**Proteome of human CT5-3hTERT cancer-associated fibroblast spheroids under DMSO vehicle (rows 1–328 of 7566)**

CT5-3hTERT is a cancer-associated fibroblast line, immortalized with telomerase reverse transcriptase (hTERT). The fibroblasts were grown as three-dimensional spheroids and given only the DMSO vehicle. They served as the untreated reference for a panel of anticancer inhibitors. Whole-cell protein extracts were digested and measured by label-free data-independent acquisition.

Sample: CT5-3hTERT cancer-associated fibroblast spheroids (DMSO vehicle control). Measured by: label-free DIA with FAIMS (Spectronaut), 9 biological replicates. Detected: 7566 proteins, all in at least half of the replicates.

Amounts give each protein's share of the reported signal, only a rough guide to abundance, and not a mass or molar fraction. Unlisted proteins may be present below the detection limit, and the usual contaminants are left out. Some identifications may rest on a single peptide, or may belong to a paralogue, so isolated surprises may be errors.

H4C1 (Histone H4): 4.2%; AKR1B1 (Aldo-keto reductase family 1 member B1): 1.7%; EEF1A1 (Elongation factor 1-alpha 1): 1.6%; VIM (Vimentin): 1.5%; PKM (Pyruvate kinase PKM): 1.5%; H2AC11/H2AC18/H2AC12/… (Histone H2A type 1): 1.2%; H3C15 (Histone H3.2): 1.1%; GAPDH (Glyceraldehyde-3-phosphate dehydrogenase): 1.1%; ACTG1 (Actin, cytoplasmic 2): 1.1%; H2BC12L (Histone H2B type F-S): 1%; NAMPT (Nicotinamide phosphoribosyltransferase): 0.9%; LMNA (Prelamin-A/C): 0.68%; ENO1 (Alpha-enolase): 0.63%; ANXA5 (Annexin A5): 0.56%; HSP90AB1 (Heat shock protein HSP 90-beta): 0.56%; H1-3 (Histone H1.3): 0.55%; TPI1 (Triosephosphate isomerase): 0.55%; PPIA (Peptidyl-prolyl cis-trans isomerase A): 0.54%; LDHA (L-lactate dehydrogenase A chain): 0.51%; SOD2 (Superoxide dismutase [Mn], mitochondrial): 0.51%; SLC25A6 (ADP/ATP translocase 3): 0.49%; TUBA1B (Tubulin alpha-1B chain): 0.48%; TUBB4B (Tubulin beta-4B chain): 0.48%; HSPE1 (10 kDa heat shock protein, mitochondrial): 0.4%; LGALS1 (Galectin-1): 0.39%; ATP5F1A (ATP synthase F(1) complex subunit alpha, mitochondrial): 0.39%; H1-5 (Histone H1.5): 0.37%.
HSP90B1 (Endoplasmin): 0.35%; SQOR (Sulfide:quinone oxidoreductase, mitochondrial): 0.35%; HSPA8 (Heat shock cognate 71 kDa protein): 0.34%; EEF2 (Elongation factor 2): 0.34%; UBA52 (Ubiquitin-ribosomal protein eL40 fusion protein): 0.34%; PRDX1 (Peroxiredoxin-1): 0.34%; PGD (6-phosphogluconate dehydrogenase, decarboxylating): 0.33%; ANXA2 (Annexin A2): 0.33%; ATP5F1B (ATP synthase F(1) complex subunit beta, mitochondrial): 0.33%; UCHL1 (Ubiquitin carboxyl-terminal hydrolase isozyme L1): 0.33%; MDH2 (Malate dehydrogenase, mitochondrial): 0.33%; YWHAZ (14-3-3 protein zeta/delta): 0.32%; H2BC17 (Histone H2B type 1-O): 0.31%; TKT (Transketolase): 0.31%; VDAC2 (Non-selective voltage-gated ion channel VDAC2): 0.3%; HSPB1 (Heat shock protein beta-1): 0.29%; MYH9 (Myosin-9): 0.26%; ALDOA (Fructose-bisphosphate aldolase A): 0.26%; RPS25 (Small ribosomal subunit protein eS25): 0.26%; GSTO1 (Glutathione S-transferase omega-1): 0.25%; TALDO1 (Transaldolase): 0.25%; CTSB (Cathepsin B): 0.25%; NPM1 (Nucleophosmin): 0.25%; YWHAB (14-3-3 protein beta/alpha): 0.24%; NQO1 (NAD(P)H dehydrogenase [quinone] 1): 0.24%; CTSD (Cathepsin D): 0.24%; VCL (Vinculin): 0.23%.
RPS9 (Small ribosomal subunit protein uS4): 0.22%; HSPD1 (60 kDa heat shock protein, mitochondrial): 0.22%; HSPA5 (Endoplasmic reticulum chaperone BiP): 0.22%; PDIA3 (Protein disulfide-isomerase A3): 0.22%; FLNA (Filamin-A): 0.21%; PFN1 (Profilin-1): 0.21%; EIF4A1 (Eukaryotic initiation factor 4A-I): 0.21%; RAN (GTP-binding nuclear protein Ran): 0.21%; HNRNPC (Heterogeneous nuclear ribonucleoproteins C1/C2): 0.21%; AKR1C1 (Aldo-keto reductase family 1 member C1): 0.21%; LDHB (L-lactate dehydrogenase B chain): 0.2%; RPS15A (Small ribosomal subunit protein uS8): 0.2%; HNRNPA2B1 (Heterogeneous nuclear ribonucleoproteins A2/B1): 0.2%; EHD2 (EH domain-containing protein 2): 0.19%; G6PD (Glucose-6-phosphate 1-dehydrogenase): 0.19%; ACTN1 (Alpha-actinin-1): 0.19%; HSP90AA1 (Heat shock protein HSP 90-alpha): 0.19%; TGM2 (Protein-glutamine gamma-glutamyltransferase 2): 0.19%; FLNB (Filamin-B): 0.18%; GSN (Gelsolin): 0.18%; CAVIN1 (Caveolae-associated protein 1): 0.18%; FN1 (Fibronectin): 0.18%; ITGB1 (Integrin beta-1): 0.18%; RPL27A (Large ribosomal subunit protein uL15): 0.18%; NCL (Nucleolin): 0.18%; GBA1 (Lysosomal acid glucosylceramidase): 0.17%; RAB7A (Ras-related protein Rab-7a): 0.17%.
P4HB (Protein disulfide-isomerase): 0.17%; HNRNPU (Heterogeneous nuclear ribonucleoprotein U): 0.17%; RPS16 (Small ribosomal subunit protein uS9): 0.17%; PRDX6 (Peroxiredoxin-6): 0.17%; PGK1 (Phosphoglycerate kinase 1): 0.17%; PTGS2 (Prostaglandin G/H synthase 2): 0.16%; RPS18 (Small ribosomal subunit protein uS13): 0.16%; RACK1 (Small ribosomal subunit protein RACK1): 0.16%; RPL15 (Large ribosomal subunit protein eL15): 0.16%; RPL8 (Large ribosomal subunit protein uL2): 0.15%; ANXA6 (Annexin A6): 0.15%; RPS3 (Small ribosomal subunit protein uS3): 0.15%; HADHB (Trifunctional enzyme subunit beta, mitochondrial): 0.15%; HSPA2 (Heat shock-related 70 kDa protein 2): 0.15%; VDAC1 (Non-selective voltage-gated ion channel VDAC1): 0.15%; RPL6 (Large ribosomal subunit protein eL6): 0.14%; DPYSL2 (Dihydropyrimidinase-related protein 2): 0.14%; STOM (Stomatin): 0.14%; CLIC1 (Chloride intracellular channel protein 1): 0.14%; PPIB (Peptidyl-prolyl cis-trans isomerase B): 0.14%; RPN1 (Dolichyl-diphosphooligosaccharide--protein glycosyltransferase subunit 1): 0.13%; ITGA2 (Integrin alpha-2): 0.13%; RPL13 (Large ribosomal subunit protein eL13): 0.13%; RDX (Radixin): 0.13%; RPS13 (Small ribosomal subunit protein uS15): 0.13%; PHB2 (Prohibitin-2): 0.13%; NME2 (Nucleoside diphosphate kinase B): 0.13%.
TAGLN2 (Transgelin-2): 0.13%; GANAB (Neutral alpha-glucosidase AB): 0.13%; GLUD1 (Glutamate dehydrogenase 1, mitochondrial): 0.13%; GDI2 (Rab GDP dissociation inhibitor beta): 0.12%; HK1 (Hexokinase-1): 0.12%; SCARB2 (Lysosome membrane protein 2): 0.12%; CKAP4 (Cytoskeleton-associated protein 4): 0.12%; PABPC1 (Polyadenylate-binding protein 1): 0.12%; ANXA1 (Annexin A1): 0.12%; SLC25A3 (Solute carrier family 25 member 3): 0.12%; GOT2 (Aspartate aminotransferase, mitochondrial): 0.12%; PLEC (Plectin): 0.12%; PGAM1 (Phosphoglycerate mutase 1): 0.12%; SYNCRIP (Heterogeneous nuclear ribonucleoprotein Q): 0.12%; RPSA (Small ribosomal subunit protein uS2): 0.12%; RPL10A (Large ribosomal subunit protein uL1): 0.11%; RPS3A (Small ribosomal subunit protein eS1): 0.11%; RPS7 (Small ribosomal subunit protein eS7): 0.11%; HSPA1A/HSPA1B (Heat shock 70 kDa protein 1A): 0.11%; RAP1B (Ras-related protein Rap-1b): 0.11%; CBR1 (Carbonyl reductase [NADPH] 1): 0.11%; TPM1 (Tropomyosin alpha-1 chain): 0.11%; RPS2 (Small ribosomal subunit protein uS5): 0.11%; HNRNPK (Heterogeneous nuclear ribonucleoprotein K): 0.11%; PPA1 (Inorganic pyrophosphatase): 0.11%; LAMP1 (Lysosome-associated membrane glycoprotein 1): 0.11%; CLTC (Clathrin heavy chain 1): 0.11%.
TUFM (Elongation factor Tu, mitochondrial): 0.11%; SND1 (Staphylococcal nuclease domain-containing protein 1): 0.11%; RPL3 (Large ribosomal subunit protein uL3): 0.11%; RPL26 (Large ribosomal subunit protein uL24): 0.11%; HADHA (Trifunctional enzyme subunit alpha, mitochondrial): 0.11%; TNC (Tenascin): 0.1%; RPL4 (Large ribosomal subunit protein uL4): 0.1%; WDR1 (WD repeat-containing protein 1): 0.1%; DDX39A (ATP-dependent RNA helicase DDX39A): 0.1%; PEBP1 (Phosphatidylethanolamine-binding protein 1): 0.1%; RAC2 (Ras-related C3 botulinum toxin substrate 2): 0.1%; RAB28 (Ras-related protein Rab-28): 0.1%; DPP4 (Dipeptidyl peptidase 4): 0.1%; TXN (Thioredoxin): 0.1%; RPL7A (Large ribosomal subunit protein eL8): 0.1%; EEF1D (Elongation factor 1-delta): 0.1%; HMGA1 (High mobility group protein HMG-I/HMG-Y): 0.1%; COX4I1 (Cytochrome c oxidase subunit 4 isoform 1, mitochondrial): 0.1%; THY1 (Thy-1 membrane glycoprotein): 0.1%; RPL27 (Large ribosomal subunit protein eL27): 0.099%; DECR1 (2,4-dienoyl-CoA reductase [(3E)-enoyl-CoA-producing], mitochondrial): 0.099%; CD44 (CD44 antigen): 0.098%; MSN (Moesin): 0.098%; NONO (Non-POU domain-containing octamer-binding protein): 0.097%; PSMA4 (Proteasome subunit alpha type-4): 0.097%; FLNC (Filamin-C): 0.096%; CES1 (Liver carboxylesterase 1): 0.096%.
PDLIM1 (PDZ and LIM domain protein 1): 0.096%; YWHAG (14-3-3 protein gamma): 0.095%; RPL7 (Large ribosomal subunit protein uL30): 0.094%; SRSF3 (Serine/arginine-rich splicing factor 3): 0.094%; ACADVL (Very long-chain specific acyl-CoA dehydrogenase, mitochondrial): 0.093%; PHB1 (Prohibitin 1): 0.093%; UGDH (UDP-glucose 6-dehydrogenase): 0.093%; GPI (Glucose-6-phosphate isomerase): 0.092%; ALDH2 (Aldehyde dehydrogenase, mitochondrial): 0.092%; ACSL4 (Long-chain-fatty-acid--CoA ligase 4): 0.092%; CYB5R3 (NADH-cytochrome b5 reductase 3): 0.091%; CAP2 (Adenylyl cyclase-associated protein 2): 0.091%; RPS19 (Small ribosomal subunit protein eS19): 0.091%; ALDH1A1 (Aldehyde dehydrogenase 1A1): 0.09%; SNRPD3 (Small nuclear ribonucleoprotein Sm D3): 0.09%; ILF3 (Interleukin enhancer-binding factor 3): 0.09%; RPS10 (Small ribosomal subunit protein eS10): 0.088%; EEF1G (Elongation factor 1-gamma): 0.088%; ACSL3 (Fatty acid CoA ligase Acsl3): 0.088%; SHMT2 (Serine hydroxymethyltransferase, mitochondrial): 0.088%; ATP1A1 (Sodium/potassium-transporting ATPase subunit alpha-1): 0.088%; ADH5 (Alcohol dehydrogenase class-3): 0.087%; AHCY (Adenosylhomocysteinase): 0.087%; RPL31 (Large ribosomal subunit protein eL31): 0.086%; NT5E (5'-nucleotidase): 0.085%; FUS (RNA-binding protein FUS): 0.085%; NNMT (Nicotinamide N-methyltransferase): 0.085%.
TLN1 (Talin-1): 0.085%; RAB5B (Ras-related protein Rab-5B): 0.084%; RPS6 (Small ribosomal subunit protein eS6): 0.084%; PTGS1 (Prostaglandin G/H synthase 1): 0.084%; IDH1 (Isocitrate dehydrogenase [NADP] cytoplasmic): 0.083%; PRDX5 (Peroxiredoxin-5, mitochondrial): 0.082%; SSBP1 (Single-stranded DNA-binding protein, mitochondrial): 0.082%; PDIA4 (Protein disulfide-isomerase A4): 0.081%; HSPA9 (Stress-70 protein, mitochondrial): 0.081%; DHX9 (ATP-dependent RNA helicase A): 0.08%; GNB2 (Guanine nucleotide-binding protein G(I)/G(S)/G(T) subunit beta-2): 0.08%; HNRNPH3 (Heterogeneous nuclear ribonucleoprotein H3): 0.08%; MACROH2A1 (Core histone macro-H2A.1): 0.08%; AKR1B10 (Aldo-keto reductase family 1 member B10): 0.079%; CS (Citrate synthase, mitochondrial): 0.078%; EMILIN1 (EMILIN-1): 0.078%; TXNRD1 (Thioredoxin reductase 1, cytoplasmic): 0.077%; CAPZA2 (F-actin-capping protein subunit alpha-2): 0.077%; RBMX (RNA-binding motif protein, X chromosome): 0.077%; PRDX2 (Peroxiredoxin-2): 0.077%; ACTR3 (Actin-related protein 3): 0.077%; EPHX1 (Epoxide hydrolase 1): 0.076%; XRCC5 (X-ray repair cross-complementing protein 5): 0.076%; RAB1A (Ras-related protein Rab-1A): 0.076%; SRSF2 (Serine/arginine-rich splicing factor 2): 0.076%; RPS8 (Small ribosomal subunit protein eS8): 0.075%; RPL11 (Large ribosomal subunit protein uL5): 0.075%.
CCT8 (T-complex protein 1 subunit theta): 0.073%; RPL34 (Large ribosomal subunit protein eL34): 0.073%; PARK7 (Parkinson disease protein 7): 0.073%; CTTN (Src substrate cortactin): 0.073%; RPL18 (Large ribosomal subunit protein eL18): 0.073%; COPA (Coatomer subunit alpha): 0.072%; UQCRC1 (Cytochrome b-c1 complex subunit 1, mitochondrial): 0.071%; PLAT (Tissue-type plasminogen activator): 0.071%; RAB11A (Ras-related protein Rab-11A): 0.071%; PSMA7 (Proteasome subunit alpha type-7): 0.071%; DYNC1H1 (Cytoplasmic dynein 1 heavy chain 1): 0.07%; HP1BP3 (Heterochromatin protein 1-binding protein 3): 0.07%; RPS12 (Small ribosomal subunit protein eS12): 0.07%; RTN4 (Reticulon-4): 0.07%; RPL28 (Large ribosomal subunit protein eL28): 0.069%; XRCC6 (X-ray repair cross-complementing protein 6): 0.069%; CANX (Calnexin): 0.069%; GNS (N-acetylglucosamine-6-sulfatase): 0.068%; MDH1 (Malate dehydrogenase, cytoplasmic): 0.068%; DDX5 (Probable ATP-dependent RNA helicase DDX5): 0.068%; ARF1 (ADP-ribosylation factor 1): 0.067%; HNRNPA3 (Heterogeneous nuclear ribonucleoprotein A3): 0.067%; ATP5PO (ATP synthase peripheral stalk subunit OSCP, mitochondrial): 0.066%; SNRPB (Small nuclear ribonucleoprotein-associated proteins B and B'): 0.066%; MVP (Major vault protein): 0.066%; HEXB (Beta-hexosaminidase subunit beta): 0.066%; SRSF7 (Serine/arginine-rich splicing factor 7): 0.066%.
ACAA2 (3-ketoacyl-CoA thiolase, mitochondrial): 0.065%; CAPN2 (Calpain-2 catalytic subunit): 0.065%; CD63 (CD63 antigen): 0.065%; ASAH1 (Acid ceramidase): 0.064%; PDIA6 (Protein disulfide-isomerase A6): 0.064%; COPB2 (Coatomer subunit beta'): 0.064%; ACLY (ATP-citrate synthase): 0.064%; RPS4X (Small ribosomal subunit protein eS4, X isoform): 0.064%; PRKDC (DNA-dependent protein kinase catalytic subunit): 0.064%; PRDX3 (Thioredoxin-dependent peroxide reductase, mitochondrial): 0.063%; CALR (Calreticulin): 0.062%; ATP5F1C (ATP synthase F(1) complex subunit gamma, mitochondrial): 0.062%; PLIN3 (Perilipin-3): 0.062%; HNRNPF (Heterogeneous nuclear ribonucleoprotein F): 0.062%; VCP (Transitional endoplasmic reticulum ATPase): 0.062%; SFPQ (Splicing factor, proline- and glutamine-rich): 0.062%; HNRNPM (Heterogeneous nuclear ribonucleoprotein M): 0.061%; COL18A1 (Collagen alpha-1(XVIII) chain): 0.061%; RPL17 (Large ribosomal subunit protein uL22): 0.061%; RPL38 (Large ribosomal subunit protein eL38): 0.061%; MYO1C (Unconventional myosin-Ic): 0.061%; LRPPRC (Leucine-rich PPR motif-containing protein, mitochondrial): 0.061%; SH3BGRL3 (SH3 domain-binding glutamic acid-rich-like protein 3): 0.06%; CCT4 (T-complex protein 1 subunit delta): 0.06%; HNRNPDL (Heterogeneous nuclear ribonucleoprotein D-like): 0.06%; PTBP1 (Polypyrimidine tract-binding protein 1): 0.06%; TCP1 (T-complex protein 1 subunit alpha): 0.06%.
ACO1 (Cytoplasmic aconitate hydratase): 0.059%; BCAP31 (B-cell receptor-associated protein 31): 0.059%; H1-0 (Histone H1.0): 0.059%; MIF (Macrophage migration inhibitory factor): 0.059%; LMNB2 (Lamin-B2): 0.059%; FHL2 (Four and a half LIM domains protein 2): 0.059%; SFXN3 (Sideroflexin-3): 0.059%; SRSF1 (Serine/arginine-rich splicing factor 1): 0.059%; S100A6 (Protein S100-A6): 0.058%; IQGAP1 (Ras GTPase-activating-like protein IQGAP1): 0.058%; EIF5A (Eukaryotic translation initiation factor 5A-1): 0.058%; ARPC5 (Actin-related protein 2/3 complex subunit 5): 0.057%; MT-CO2 (Cytochrome c oxidase subunit 2): 0.057%; RPL35A (Large ribosomal subunit protein eL33): 0.057%; ACAT1 (Acetyl-CoA acetyltransferase, mitochondrial): 0.057%; DDOST (Dolichyl-diphosphooligosaccharide--protein glycosyltransferase 48 kDa subunit): 0.056%; ARPC4 (Actin-related protein 2/3 complex subunit 4): 0.056%; AK2 (Adenylate kinase 2, mitochondrial): 0.056%; EMD (Emerin): 0.056%; ATP5PB (ATP synthase peripheral stalk subunit b, mitochondrial): 0.056%; GNAI2 (Guanine nucleotide-binding protein G(i) subunit alpha-2): 0.056%; ATP5MG (ATP synthase F(0) complex subunit g, mitochondrial): 0.056%; DLST (Dihydrolipoyllysine-residue succinyltransferase component of 2-oxoglutarate dehydrogenase complex, mitochondrial): 0.056%; KHDRBS1 (KH domain-containing, RNA-binding, signal transduction-associated protein 1): 0.055%; ARPC1B (Actin-related protein 2/3 complex subunit 1B): 0.055%; PSMA3 (Proteasome subunit alpha type-3): 0.055%; MYL9 (Myosin regulatory light polypeptide 9): 0.055%.
H1-4 (Histone H1.4): 0.055%; CCT6A (T-complex protein 1 subunit zeta): 0.055%; PCBP1 (Poly(rC)-binding protein 1): 0.055%; COL6A1 (Collagen alpha-1(VI) chain): 0.055%; RPL23 (Large ribosomal subunit protein uL14): 0.055%; KPNB1 (Importin subunit beta-1): 0.055%; ATP6V1A (V-type proton ATPase catalytic subunit A): 0.054%; RPL14 (Large ribosomal subunit protein eL14): 0.054%; POTEE (POTE ankyrin domain family member E): 0.054%; MAP4 (Microtubule-associated protein 4): 0.054%; SET (Protein SET): 0.054%; BSG (Basigin): 0.054%; DDX17 (Probable ATP-dependent RNA helicase DDX17): 0.054%; UBA1 (Ubiquitin-like modifier-activating enzyme 1): 0.054%; RRBP1 (Ribosome-binding protein 1): 0.053%; RPS14 (Small ribosomal subunit protein uS11): 0.053%; CALU (Calumenin): 0.053%; ETFB (Electron transfer flavoprotein subunit beta): 0.053%; HSD17B2 (17-beta-hydroxysteroid dehydrogenase type 2): 0.053%; PPP6C (Serine/threonine-protein phosphatase 6 catalytic subunit): 0.053%; COX6C (Cytochrome c oxidase subunit 6C): 0.053%; LASP1 (LIM and SH3 domain protein 1): 0.053%; CTSZ (Cathepsin Z): 0.053%; APMAP (Adipocyte plasma membrane-associated protein): 0.052%; TXNDC17 (Thioredoxin domain-containing protein 17): 0.052%; SPTAN1 (Spectrin alpha chain, non-erythrocytic 1): 0.052%; ARF4 (ADP-ribosylation factor 4): 0.052%.
IDH2 (Isocitrate dehydrogenase [NADP], mitochondrial): 0.052%; LMNB1 (Lamin-B1): 0.052%; GSTP1 (Glutathione S-transferase P): 0.051%; PRKCSH (Glucosidase 2 subunit beta): 0.051%.

The top of the list holds core histones, cytoplasmic actin (ACTG1), vimentin, glycolytic enzymes (PKM, GAPDH, ENO1, TPI1, LDHA) and chaperones, which is typical of cultured mesenchymal cells. Values are shares of the total protein signal, not absolute amounts.